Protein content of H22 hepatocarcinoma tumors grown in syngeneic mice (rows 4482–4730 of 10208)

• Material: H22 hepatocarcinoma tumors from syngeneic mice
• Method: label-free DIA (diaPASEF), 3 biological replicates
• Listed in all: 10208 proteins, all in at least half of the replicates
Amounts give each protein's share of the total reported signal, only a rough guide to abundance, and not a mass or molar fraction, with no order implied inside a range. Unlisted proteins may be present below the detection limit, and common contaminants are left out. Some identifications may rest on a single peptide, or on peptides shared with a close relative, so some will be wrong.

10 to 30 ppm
• ATP-binding cassette sub-family C member 4 (Abcc4) [E9Q236]
• Acyl-CoA dehydrogenase family member 10 (Acad10) [Q8K370]
• tRNA-specific adenosine deaminase 1 (Adat1) [Q9JHI2]
• RAC-alpha serine/threonine-protein kinase (Akt1) [P31750]
• Aldehyde dehydrogenase X, mitochondrial (Aldh1b1) [Q9CZS1]
• Cytosolic 10-formyltetrahydrofolate dehydrogenase (Aldh1l1) [Q8R0Y6]
• Ankyrin repeat and LEM domain-containing protein 2 (Ankle2) [Q6P1H6]
• Gamma-secretase subunit APH-1A (Aph1a) [Q8BVF7]
• ADP-ribosylation factor GTPase-activating protein 3 (Arfgap3) [Q9D8S3]
• Rho GTPase-activating protein 23 (Arhgap23) [Q69ZH9]
• Actin-related protein 2/3 complex subunit 1A (Arpc1a) [Q9R0Q6]
• Activating signal cointegrator 1 complex subunit 3 (Ascc3) [E9PZJ8]
• Histone chaperone ASF1B (Asf1b) [Q9DAP7]
• Cysteine protease ATG4B (Atg4b) [Q8BGE6]
• ATP synthase F(0) complex subunit C2, mitochondrial (Atp5mc2) [P56383]
• Ataxin-3 (Atxn3) [Q9CVD2]
• Ataxin-7-like protein 3B (Atxn7l3b) [Q3UD01]
• Beta-1,4 N-acetylgalactosaminyltransferase 1 (B4galnt1) [Q09200]
• Beta-1,4-galactosyltransferase 5 (B4galt5) [Q9JMK0]
• Branched-chain alpha-ketoacid dehydrogenase kinase (Bckdk) [O55028]
• B-cell lymphoma/leukemia 10 (Bcl10) [Q9Z0H7]
• Beclin-1 (Becn1) [O88597]
• Biorientation of chromosomes in cell division protein 1-like 1 (Bod1l) [E9Q6J5]
• Carbonic anhydrase 1 (Ca1) [P13634]
• Calpain-15 (Capn15) [Q9JLG8]
• Carbonyl reductase [NADPH] 3 (Cbr3) [Q8K354]
• 3-oxoacyl-[acyl-carrier-protein] reductase (Cbr4) [Q91VT4]
• Coiled-coil domain-containing protein 167 (Ccdc167) [Q9D162]
• Coiled-coil domain-containing protein 186 (Ccdc186) [Q8C9S4]
• Coiled-coil domain-containing protein 86 (Ccdc86) [Q9JJ89]
• Programmed cell death 1 ligand 1 (Cd274) [Q9EP73]
• CD276 antigen (Cd276) [Q8VE98]
• CD99 antigen (Cd99) [Q8VCN6]
• Ubiquitin-conjugating enzyme E2 R1 (Cdc34) [Q8CFI2]
• Serine/threonine-protein kinase MRCK alpha (Cdc42bpa) [Q3UU96]
• Serine/threonine-protein kinase MRCK beta (Cdc42bpb) [Q7TT50]
• CDC42 small effector protein 1 (Cdc42se1) [Q8BHL7]
• Cyclin-dependent kinase inhibitor 1B (Cdkn1b) [P46414]
• Serine/threonine-protein kinase Chk1 (Chek1) [O35280]
• Choline kinase alpha (Chka) [O54804]
• Chromatin accessibility complex protein 1 (Chrac1) [Q9JKP8]
• Citron Rho-interacting kinase (Cit) [P49025]
• CLIP-associating protein 1 (Clasp1) [Q80TV8]
• C-type lectin domain family 10 member A (Clec10a) [P49300]
• Tetranectin (Clec3b) [P43025]
• Dual specificity protein kinase CLK4 (Clk4) [O35493]
• Conserved oligomeric Golgi complex subunit 1 (Cog1) [Q9Z160]
• Coatomer subunit zeta-2 (Copz2) [Q9JHH9]
• Carboxypeptidase D (Cpd) [O89001]
• Copine-2 (Cpne2) [P59108]
• Cyclic AMP-responsive element-binding protein 1 (Creb1) [Q01147]
• Cysteine-rich protein 2 (Crip2) [Q9DCT8]
• Alpha-crystallin B chain (Cryab) [P23927]
• Cysteine sulfinic acid decarboxylase (Csad) [Q9DBE0]
• CST complex subunit CTC1 (Ctc1) [Q5SUQ9]
• Cytoplasmic tRNA 2-thiolation protein 1 (Ctu1) [Q99J10]
• DET1- and DDB1-associated protein 1 (Dda1) [Q9D9Z5]
• Triacylglycerol hydrolase DDHD2 (Ddhd2) [Q80Y98]
• ATP-dependent DNA helicase DDX31 (Ddx31) [Q6NZQ2]
• ATP-dependent RNA helicase DDX50 (Ddx50) [Q99MJ9]
• DNA fragmentation factor subunit alpha (Dffa) [O54786]
• ATP-dependent RNA helicase DHX33 (Dhx33) [Q80VY9]
• Diablo IAP-binding mitochondrial protein (Diablo) [Q9JIQ3]
• DnaJ homolog subfamily C member 1 (Dnajc1) [Q61712]
• DnaJ homolog subfamily C member 5 (Dnajc5) [P60904]
• Sister chromatid cohesion protein DCC1 (DSCC1) [Q14AI0]
• Endothelin-converting enzyme 1 (Ece1) [Q4PZA2]
• Protein EFR3 homolog A (Efr3a) [Q8BG67]
• EARP and GARP complex-interacting protein 1 (Eipr1) [Q8K0G5]
• Elongator complex protein 4 (Elp4) [Q9ER73]
• EMILIN-2 (Emilin2) [Q8K482]
• Exostosin-like 2 (Extl2) [Q9ES89]
• Protein FAM107B (Fam107b) [Q3TGF2]
• Protein FAM3C (Fam3c) [Q91VU0]
• Fanconi anemia group I protein homolog (Fanci) [Q8K368]
• Fibulin-5 (Fbln5) [Q9WVH9]
• F-box only protein 38 (Fbxo38) [Q8BMI0]
• FAD synthase (Flad1) [Q8R123]
• Formin-like protein 2 (Fmnl2) [A2APV2]
• GRIP and coiled-coil domain-containing protein 1 (Gcc1) [Q9D4H2]
• Gem-associated protein 2 (Gemin2) [Q9CQQ4]
• DNA replication complex GINS protein PSF1 (Gins1) [Q9CZ15]
• DNA replication complex GINS protein SLD5 (Gins4) [Q99LZ3]
• PDZ domain-containing protein GIPC2 (Gipc2) [Q9Z2H7]
• Golgi phosphoprotein 3-like (Golph3l) [Q8R088]
• Glycerol-3-phosphate acyltransferase 3 (Gpat3) [Q8C0N2]
• GRIP1-associated protein 1 (Gripap1) [Q8VD04]
• General transcription factor IIH subunit 4 (Gtf2h4) [O70422]
• HAUS augmin-like complex subunit 5 (Haus5) [Q9D786]
• HAUS augmin-like complex subunit 8 (Haus8) [Q99L00]
• Histone deacetylase 3 (Hdac3) [O88895]
• 3'-5' exoribonuclease HELZ2 (Helz2) [E9QAM5]
• Helicase-like transcription factor (Hltf) [Q6PCN7]
• Protein Hook homolog 3 (Hook3) [Q8BUK6]
• 4-hydroxyphenylpyruvate dioxygenase-like protein (Hpdl) [Q8K248]
• Isoamyl acetate-hydrolyzing esterase 1 homolog (Iah1) [Q9DB29]
• Insulin-like growth factor 2 mRNA-binding protein 2 (Igf2bp2) [Q5SF07]
• Integrator complex subunit 3 (Ints3) [Q7TPD0]
• Integrator complex subunit 5 (Ints5) [Q8CHT3]
• Integrator complex subunit 7 (Ints7) [Q7TQK1]
• Integrator complex subunit 8 (Ints8) [Q80V86]
• Integrin alpha-7 (Itga7) [Q61738]
• E3 ubiquitin-protein ligase KCMF1 (Kcmf1) [Q80UY2]
• DNA/RNA-binding protein KIN17 (Kin) [Q8K339]
• Laminin subunit gamma-2 (Lamc2) [Q61092]
• Lysosomal-associated transmembrane protein 4B (Laptm4b) [Q91XQ6]
• Phosphatidylcholine-sterol acyltransferase (Lcat) [P16301]
• Leukocyte immunoglobulin-like receptor subfamily B member 4A (Lilrb4a) [Q64281]
• LIM domain-containing protein 2 (Limd2) [Q8BGB5]
• DISP complex protein LRCH3 (Lrch3) [Q8BVU0]
• Leucine-rich repeat-containing protein 7 (Lrrc7) [Q80TE7]
• Alpha-mannosidase 2C1 (Man2c1) [Q91W89]
• Microtubule-associated protein RP/EB family member 2 (Mapre2) [Q8R001]
• E3 ubiquitin-protein ligase MARCHF5 (Marchf5) [Q3KNM2]
• MARCKS-related protein (Marcksl1) [P28667]
• Serine/threonine-protein kinase MARK2 (Mark2) [Q05512]
• Mast cell protease 2 (Mcpt2) [P15119]
• Mapk-regulated corepressor-interacting protein 1 (Mcrip1) [Q3UGS4]
• Mediator of RNA polymerase II transcription subunit 25 (Med25) [Q8VCB2]
• ER membrane protein complex subunit 5 (Mmgt1) [Q8K273]
• Large ribosomal subunit protein bL27m (Mrpl27) [Q99N92]
• Large ribosomal subunit protein bL32m (Mrpl32) [Q9DCI9]
• ATP synthase F(0) complex subunit a (Mtatp6) [P00848]
• Mitochondrial fission regulator 1-like (Mtfr1l) [Q9CWE0]
• 5-formyltetrahydrofolate cyclo-ligase (Mthfs) [Q9D110]
• Phosphatidylinositol-3,5-bisphosphate 3-phosphatase MTMR2 (Mtmr2) [Q9Z2D1]
• NADH-ubiquinone oxidoreductase chain 5 (Mtnd5) [P03921]
• Mitochondrial transcription rescue factor 1 (Mtres1) [Q9CQF4]
• Murinoglobulin-2 (Mug2) [P28666]
• Myosin regulatory light polypeptide 9 (Myl9) [Q9CQ19]
• Unconventional myosin-VI (Myo6) [Q64331]
• Nibrin (Nbn) [Q9R207]
• Nuclear cap-binding protein subunit 3 (Ncbp3) [Q8BZR9]
• Neurochondrin (Ncdn) [Q9Z0E0]
• Protein NEDD1 (Nedd1) [P33215]
• Nuclear factor of activated T-cells, cytoplasmic 2 (Nfatc2) [Q60591]
• Nuclear factor NF-kappa-B p100 subunit (Nfkb2) [Q9WTK5]
• Nucleolar MIF4G domain-containing protein 1 (Nom1) [Q3UFM5]
• Nucleolar protein 9 (Nop9) [Q8BMC4]
• Glucocorticoid receptor (Nr3c1) [P06537]
• Death domain-containing membrane protein NRADD (Nradd) [Q8CJ26]
• Non-structural maintenance of chromosomes element 3 homolog (Nsmce3) [Q9CPR8]
• ADP-ribose pyrophosphatase, mitochondrial (Nudt9) [Q8BVU5]
• Out at first protein homolog (Oaf) [Q8QZR4]
• 2'-5'-oligoadenylate synthase-like protein 2 (Oasl2) [Q9Z2F2]
• Protein odr-4 homolog (Odr4) [Q4PJX1]
• Origin recognition complex subunit 4 (Orc4) [O88708]
• Origin recognition complex subunit 5 (Orc5) [Q9WUV0]
• ORM1-like protein 2 (Ormdl2) [Q9CQZ0]
• OTU domain-containing protein 7A (Otud7a) [Q8R554]
• Ig heavy chain V-III region HPC76 (P01804)
• H-2 class II histocompatibility antigen, E-K alpha chain (P04224)
• Paladin (Pald1) [P70261]
• Pericentriolar material 1 protein (Pcm1) [Q9R0L6]
• Programmed cell death protein 2-like (Pdcd2l) [Q8C5N5]
• [Pyruvate dehydrogenase (acetyl-transferring)] kinase isozyme 1, mitochondrial (Pdk1) [Q8BFP9]
• Peroxisomal trans-2-enoyl-CoA reductase (Pecr) [Q99MZ7]
• Protein PET117 homolog, mitochondrial (Pet117) [P0DJF2]
• Profilin-2 (Pfn2) [Q9JJV2]
• Histone lysine demethylase PHF8 (Phf8) [Q80TJ7]
• Pleckstrin homology-like domain family B member 1 (Phldb1) [Q6PDH0]
• Phosphatidylinositol 4,5-bisphosphate 3-kinase catalytic subunit gamma isoform (Pik3cg) [Q9JHG7]
• Phospholipase A1 member A (Pla1a) [Q8VI78]
• 1-phosphatidylinositol 4,5-bisphosphate phosphodiesterase eta-1 (Plch1) [Q4KWH5]
• Plexin-A4 (Plxna4) [Q80UG2]
• DNA-directed RNA polymerase III subunit RPC3 (Polr3c) [Q9D483]
• Phosphopantothenate--cysteine ligase (Ppcs) [Q8VDG5]
• Liprin-alpha-2 (Ppfia2) [Q8BSS9]
• Peptidyl-prolyl cis-trans isomerase-like 3 (Ppil3) [Q9D6L8]
• cAMP-dependent protein kinase type II-alpha regulatory subunit (Prkar2a) [P12367]
• Protein arginine N-methyltransferase 3 (Prmt3) [Q922H1]
• Protein arginine N-methyltransferase 7 (Prmt7) [Q922X9]
• Pre-mRNA-processing factor 39 (Prpf39) [Q8K2Z2]
• Proteasome assembly chaperone 3 (Psmg3) [Q9CZH3]
• Receptor-type tyrosine-protein phosphatase beta (Ptprb) [B2RU80]
• Peroxidasin homolog (Pxdn) [Q3UQ28]
• Ras-related protein Rab-23 (Rab23) [P35288]
• Ras-related protein Rab-33B (Rab33b) [O35963]
• Ras-related protein Rab-34 (Rab34) [Q64008]
• Rab9 effector protein with kelch motifs (Rabepk) [Q8VCH5]
• Rac GTPase-activating protein 1 (Racgap1) [Q9WVM1]
• Ras association domain-containing protein 2 (Rassf2) [Q8BMS9]
• Ribokinase (Rbks) [Q8R1Q9]
• RNA-binding protein 7 (Rbm7) [Q9CQT2]
• RAB11-binding protein RELCH (Relch) [Q148V7]
• Raftlin (Rftn1) [Q6A0D4]
• Protein XRP2 (Rp2) [Q9EPK2]
• Regulation of nuclear pre-mRNA domain-containing protein 2 (Rprd2) [Q6NXI6]
• Ribosomal protein S6 kinase alpha-4 (Rps6ka4) [Q9Z2B9]
• RWD domain-containing protein 4 (Rwdd4) [Q9CPR1]
• Saccharopine dehydrogenase-like oxidoreductase (Sccpdh) [Q8R127]
• Serine incorporator 3 (Serinc3) [Q9QZI9]
• SAGA-associated factor 29 (Sgf29) [Q9DA08]
• Shootin-1 (Shtn1) [Q8K2Q9]
• Src kinase-associated phosphoprotein 2 (Skap2) [Q3UND0]
• Solute carrier family 15 member 4 (Slc15a4) [Q91W98]
• Mitochondrial 2-oxodicarboxylate carrier (Slc25a21) [Q8BZ09]
• Mitochondrial glutathione transporter SLC25A40 (Slc25a40) [Q8BGP6]
• Equilibrative nucleoside transporter 2 (Slc29a2) [Q61672]
• Metal cation symporter ZIP14 (Slc39a14) [Q75N73]
• Sarcolemmal membrane-associated protein (Slmap) [Q3URD3]
• Gamma-synuclein (Sncg) [Q9Z0F7]
• Spermatogenesis-associated protein 9 (Spata9) [Q9D9R3]
• Cytospin-A (Specc1l) [Q2KN98]
• Signal peptide peptidase-like 2A (Sppl2a) [Q9JJF9]
• SLIT-ROBO Rho GTPase-activating protein 1 (Srgap1) [Q91Z69]
• AMSH-like protease (Stambpl1) [Q76N33]
• Stromal interaction molecule 2 (Stim2) [P83093]
• Syntaxin-18 (Stx18) [Q8VDS8]
• Sin3 histone deacetylase corepressor complex component SDS3 (Suds3) [Q8BR65]
• Inactive C-alpha-formylglycine-generating enzyme 2 (Sumf2) [Q8BPG6]
• Surfeit locus protein 6 (Surf6) [P70279]
• Synaptojanin-2-binding protein (Synj2bp) [Q9D6K5]
• Transforming acidic coiled-coil-containing protein 1 (Tacc1) [Q6Y685]
• Serine/threonine-protein kinase TAO1 (Taok1) [Q5F2E8]
• Transforming growth factor beta regulator 1 (Tbrg1) [Q3UB74]
• Tudor and KH domain-containing protein (Tdrkh) [Q80VL1]
• Thrombospondin-2 (Thbs2) [Q03350]
• THO complex subunit 7 homolog (Thoc7) [Q7TMY4]
• Transducin-like enhancer protein 1 (Tle1) [Q62440]
• Transmembrane protein 106A (Tmem106a) [Q8VC04]
• Transmembrane protein 245 (Tmem245) [B1AZA5]
• Transmembrane protein 41B (Tmem41b) [Q8K1A5]
• Transmembrane protein 70, mitochondrial (Tmem70) [Q921N7]
• Transmembrane protease serine 13 (Tmprss13) [Q5U405]
• Target of EGR1 protein 1 (Toe1) [Q9D2E2]
• TP53-binding protein 1 (Tp53bp1) [P70399]
• Thiopurine S-methyltransferase (Tpmt) [O55060]
• TraB domain-containing protein (Trabd) [Q99JY4]
• Trafficking protein particle complex subunit 11 (Trappc11) [B2RXC1]
• Trafficking protein particle complex subunit 13 (Trappc13) [Q3TIR1]
• Ubiquitin-conjugating enzyme E2 G1 (Ube2g1) [P62254]
• Ubiquitin-conjugating enzyme E2 J1 (Ube2j1) [Q9JJZ4]
• UBX domain-containing protein 6 (Ubxn6) [Q99PL6]
• Ubiquitin-conjugating enzyme E2 variant 3 (Uevld) [Q3U1V6]
• Regulator of nonsense transcripts 2 (Upf2) [A2AT37]
• Ubiquinol-cytochrome c reductase complex assembly factor 1 (Uqcc1) [Q9CWU6]
• Valine--tRNA ligase, mitochondrial (Vars2) [Q3U2A8]
• Vacuolar protein sorting-associated protein 18 homolog (Vps18) [Q8R307]
• Vacuolar protein sorting-associated protein 53 homolog (Vps53) [Q8CCB4]
• WD and tetratricopeptide repeats protein 1 (Wdtc1) [Q80ZK9]
• DNA repair protein XRCC4 (Xrcc4) [Q924T3]
• Carbohydrate deacetylase (Ydjc) [Q14BV6]
• YTH domain-containing family protein 2 (Ythdf2) [Q91YT7]
• Zinc finger TRAF-type-containing protein 1 (Zftraf1) [P0DW87]
• Zinc finger matrin-type protein 2 (Zmat2) [Q9CPW7]
• Zinc finger HIT domain-containing protein 2 (Znhit2) [Q9QY66]
• Zinc finger SWIM domain-containing protein 8 (Zswim8) [Q3UHH1]
• Zinc finger ZZ-type and EF-hand domain-containing protein 1 (Zzef1) [Q5SSH7]